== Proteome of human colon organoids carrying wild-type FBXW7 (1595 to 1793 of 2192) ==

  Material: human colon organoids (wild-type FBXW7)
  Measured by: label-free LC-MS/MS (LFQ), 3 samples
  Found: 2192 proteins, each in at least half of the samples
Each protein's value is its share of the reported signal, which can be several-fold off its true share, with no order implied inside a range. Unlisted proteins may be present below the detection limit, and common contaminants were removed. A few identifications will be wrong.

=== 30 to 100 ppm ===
gene	name
ABCF1	ATP-binding cassette sub-family F member 1
ABLIM1	Actin-binding LIM protein 1
ACACA	Acetyl-CoA carboxylase 1
ACADM	Medium-chain specific acyl-CoA dehydrogenase, mitochondrial
ACOT13	Acyl-coenzyme A thioesterase 13
ACSL3	Fatty acid CoA ligase Acsl3
ACSL4	Long-chain-fatty-acid--CoA ligase 4
ADNP	Activity-dependent neuroprotector homeobox protein
AKR1C1	Aldo-keto reductase family 1 member C1
ANXA13	Annexin
ANXA7	Annexin A7
AP2A1	AP-2 complex subunit alpha-1
AP3D1	AP-3 complex subunit delta-1
APMAP	Adipocyte plasma membrane-associated protein
APPL2	DCC-interacting protein 13-beta
ARFGEF2	Brefeldin A-inhibited guanine nucleotide-exchange protein 2
ARHGEF10L	Rho guanine nucleotide exchange factor 10-like protein
ARL3	ADP-ribosylation factor-like protein 3
ARPP19	cAMP-regulated phosphoprotein 19
ATG3	Ubiquitin-like-conjugating enzyme ATG3
ATL3	Atlastin-3
ATP6V1C1	V-type proton ATPase subunit C 1
ATXN2L	Ataxin-2-like protein
BAIAP2L1	BAR/IMD domain-containing adapter protein 2-like 1
BCKDHB	2-oxoisovalerate dehydrogenase subunit beta, mitochondrial
BDH1	D-beta-hydroxybutyrate dehydrogenase, mitochondrial
BLMH	Bleomycin hydrolase
CARMIL1	F-actin-uncapping protein LRRC16A
CD44	CD44 antigen
CD46	Membrane cofactor protein
CHMP5	Charged multivesicular body protein 5
CKAP5	Cytoskeleton-associated protein 5
CLNS1A	Methylosome subunit pICln
CNOT1	CCR4-NOT transcription complex subunit 1
CNPY3	Protein canopy homolog 3
COASY	Bifunctional coenzyme A synthase
COMMD3	COMM domain-containing protein 3
COPG2	Coatomer subunit gamma-2
CORO2A	Coronin-2A
CPSF1	Cleavage and polyadenylation specificity factor subunit 1
CYC1	Cytochrome c1, heme protein, mitochondrial
DCTN4	Dynactin subunit 4
DCUN1D1	DCN1-like protein 1
DDX21	Nucleolar RNA helicase 2
DHFR	Dihydrofolate reductase
DHRS4	Dehydrogenase/reductase SDR family member 4
DIAPH1	Protein diaphanous homolog 1
DLGAP4	Disks large-associated protein 4
DOCK5	Dedicator of cytokinesis protein 5
DOCK7	Dedicator of cytokinesis protein 7
DPM1	Dolichol-phosphate mannosyltransferase subunit 1
DYNC1LI1	Cytoplasmic dynein 1 light intermediate chain 1
EHD4	EH domain-containing protein 4
EIF4G2	Eukaryotic translation initiation factor 4 gamma 2
EMC2	ER membrane protein complex subunit 2
EPB41	Protein 4.1
EXOC2	Exocyst complex component 2
F11R	Junctional adhesion molecule A
FAF2	FAS-associated factor 2
FAM114A1	Protein NOXP20
FAM83H	Protein FAM83H
FBXO22	F-box only protein 22
FERMT1	Fermitin family homolog 1
FOXK1	Forkhead box protein K1
FUCA2	Plasma alpha-L-fucosidase
GAK	Cyclin-G-associated kinase
GDA	Guanine deaminase
GLRX	Glutaredoxin-1
GMPPA	Mannose-1-phosphate guanylyltransferase regulatory subunit alpha
GMPPB	Mannose-1-phosphate guanylyltransferase catalytic subunit beta
GNAS	Guanine nucleotide-binding protein G(s) subunit alpha isoforms short
GOLGA2	Golgin subfamily A member 2
GPD1L	Glycerol-3-phosphate dehydrogenase 1-like protein
GPS1	COP9 signalosome complex subunit 1
GRWD1	Glutamate-rich WD repeat-containing protein 1
GSK3B	Glycogen synthase kinase-3 beta
GSTZ1	Maleylacetoacetate isomerase
HACD3	Very-long-chain (3R)-3-hydroxyacyl-CoA dehydratase 3
HAT1	Histone acetyltransferase type B catalytic subunit
HDHD2	Haloacid dehalogenase-like hydrolase domain-containing protein 2
HINT2	Adenosine 5'-monophosphoramidase HINT2
HK1	Hexokinase-1
HNF4A	Hepatocyte nuclear factor 4-alpha
HSBP1	Heat shock factor-binding protein 1
HTRA2	Serine protease HTRA2, mitochondrial
IDH3A	Isocitrate dehydrogenase [NAD] subunit alpha, mitochondrial
IL1RN	Interleukin-1 receptor antagonist protein
ILVBL	2-hydroxyacyl-CoA lyase 2
KDM3B	Lysine-specific demethylase 3B
KIF13B	Kinesin-like protein KIF13B
LAMTOR3	Ragulator complex protein LAMTOR3
LIG1	DNA ligase 1
LONP1	Lon protease homolog, mitochondrial
LPCAT3	Lysophospholipid acyltransferase 5
LRATD2	Protein LRATD2
LRRC1	Leucine-rich repeat-containing protein 1
LUC7L3	Luc7-like protein 3
MAPRE2	Microtubule-associated protein RP/EB family member 2
ME2	NAD-dependent malic enzyme, mitochondrial
MEAK7	MTOR-associated protein MEAK7
MICOS13	MICOS complex subunit MIC13
MPHOSPH10	U3 small nucleolar ribonucleoprotein protein MPP10
MPI	Mannose-6-phosphate isomerase
MRE11	Double-strand break repair protein MRE11
MRTO4	mRNA turnover protein 4 homolog
MSLN	Mesothelin
MUC1	Mucin-1
MYL9	Myosin regulatory light polypeptide 9
MYO5B	Unconventional myosin-Vb
NAA10	N-alpha-acetyltransferase 10
NAXD	ATP-dependent (S)-NAD(P)H-hydrate dehydratase
NDUFAB1	Acyl carrier protein, mitochondrial
NDUFS6	NADH dehydrogenase [ubiquinone] iron-sulfur protein 6, mitochondrial
NDUFV1	NADH dehydrogenase [ubiquinone] flavoprotein 1, mitochondrial
NEK9	Serine/threonine-protein kinase Nek9
NELFB	Negative elongation factor B
NENF	Neudesin
NIP7	60S ribosome subunit biogenesis protein NIP7 homolog
NPNT	Nephronectin
NRBP1	Nuclear receptor-binding protein
NT5DC1	5'-nucleotidase domain-containing protein 1
NTPCR	Cancer-related nucleoside-triphosphatase
NUBP1	Cytosolic Fe-S cluster assembly factor NUBP1
NUDCD1	NudC domain-containing protein 1
NUDCD2	NudC domain-containing protein 2
NUDT4	Diphosphoinositol polyphosphate phosphohydrolase 2
NUP214	Nuclear pore complex protein Nup214
NUP88	Nuclear pore complex protein Nup88
OCIAD1	OCIA domain-containing protein 1
OGFR	Opioid growth factor receptor
P4HA1	Prolyl 4-hydroxylase subunit alpha-1
PABPC4	Polyadenylate-binding protein 4
PALM3	Paralemmin-3
PARVA	Alpha-parvin
PAWR	PRKC apoptosis WT1 regulator protein
PBDC1	Protein PBDC1
PCCB	Propionyl-CoA carboxylase beta chain, mitochondrial
PCYT1A	Choline-phosphate cytidylyltransferase A
PEX19	Peroxisomal biogenesis factor 19
PFDN1	Prefoldin subunit 1
PGP	Glycerol-3-phosphate phosphatase
PITPNA	Phosphatidylinositol transfer protein alpha isoform
PLXNB2	Plexin-B2
POLR2B	DNA-directed RNA polymerase II subunit RPB2
PPAT	Amidophosphoribosyltransferase
PPP1R13L	RelA-associated inhibitor
PPP1R14B	Protein phosphatase 1 regulatory subunit 14B
PPP3R1	Calcineurin subunit B type 1
PPP4R1	Serine/threonine-protein phosphatase 4 regulatory subunit 1
PRDX4	Peroxiredoxin-4
PSMD10	26S proteasome non-ATPase regulatory subunit 10
PSMF1	Proteasome inhibitor PI31 subunit
PTPA	Serine/threonine-protein phosphatase 2A activator
PYCR2	Pyrroline-5-carboxylate reductase 2
RAB3GAP2	Rab3 GTPase-activating protein non-catalytic subunit
RANBP3	Ran-binding protein 3
RAP2B/RAP2C/RAP2A	Ras-related protein Rap-2b
RBM15	RNA-binding protein 15
RBM17	Splicing factor 45
RECQL	ATP-dependent DNA helicase Q1
RFC2	Replication factor C subunit 2
RPL14	Large ribosomal subunit protein eL14
SDF4	45 kDa calcium-binding protein
SEC16A	Protein transport protein Sec16A
SEC23A	Protein transport protein Sec23A
SEC23IP	SEC23-interacting protein
SEH1L	Nucleoporin SEH1
SEPHS1	Selenide, water dikinase 1
SH2D4A	SH2 domain-containing protein 4A
SH3GL1	Endophilin-A2
SH3KBP1	SH3 domain-containing kinase-binding protein 1
SMARCA5	SWI/SNF-related matrix-associated actin-dependent regulator of chromatin subfamily A member 5
SNX12	Sorting nexin-12
SON	Protein SON
SP100	Nuclear autoantigen Sp-100
SPTLC1	Serine palmitoyltransferase 1
SPTLC2	Serine palmitoyltransferase 2
SRM	Spermidine synthase
STAM	Signal transducing adapter molecule 1
STK26	Serine/threonine-protein kinase 26
SULT1A3/SULT1A4	Sulfotransferase 1A3
SVIL	Supervillin
TACSTD2	Tumor-associated calcium signal transducer 2
TBL3	Transducin beta-like protein 3
TIPRL	TIP41-like protein
TOM1L2	TOM1-like protein 2
TOMM34	Mitochondrial import receptor subunit TOM34
UBXN7	UBX domain-containing protein 7
UCHL5	Ubiquitin carboxyl-terminal hydrolase isozyme L5
UFD1	Ubiquitin recognition factor in ER-associated degradation protein 1
USP10	Ubiquitin carboxyl-terminal hydrolase 10
USP39	Ubiquitin carboxyl-terminal hydrolase 39
VPS28	Vacuolar protein sorting-associated protein 28 homolog
WASL	Actin nucleation-promoting factor WASL
WDR43	WD repeat-containing protein 43
XPO7	Exportin-7
ZC3H14	Zinc finger CCCH domain-containing protein 14
ZC3H4	Zinc finger CCCH domain-containing protein 4
ZC3HAV1L	Zinc finger CCCH-type antiviral protein 1-like